ATPase involved in DNA replication initiation (ZMO0711) in Zymomonas mobilis

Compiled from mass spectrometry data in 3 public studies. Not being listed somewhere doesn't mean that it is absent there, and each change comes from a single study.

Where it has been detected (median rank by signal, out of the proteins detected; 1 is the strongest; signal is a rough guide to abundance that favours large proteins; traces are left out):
• cultured cells; no. 1100 of 1700 (1 study)

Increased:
• Zymomonas mobilis ZM4 cells grown in minimal medium with glucose vs Zymomonas mobilis ZM4 cells grown in rich medium with glucose; minimal vs rich medium, anaerobic, growth phase: quantified only in MMG anaerobic growth (n=3)
• Zymomonas mobilis ZM4 cultures grown anaerobically; 0.3 M ethanol vs untreated minimal medium: 1.7-fold (n=3)